Title: Schizosaccharomyces pombe Probable mitochondrial import receptor subunit tom40 (tom40)

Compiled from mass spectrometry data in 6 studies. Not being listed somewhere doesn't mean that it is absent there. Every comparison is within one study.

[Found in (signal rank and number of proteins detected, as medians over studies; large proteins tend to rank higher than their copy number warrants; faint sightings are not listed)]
  cultured cells	no. 610 of 2400 (4 studies, 390 to 840)

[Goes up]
  culture medium of Schizosaccharomyces pombe cells grown in defined synthetic medium for 12 h; phosphate starvation for 12 h vs phosphate-replete medium: 2.1x (n=3)

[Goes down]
  Schizosaccharomyces pombe whole-cell lysates; phosphate-free medium for 24 h vs before starvation: 1.3x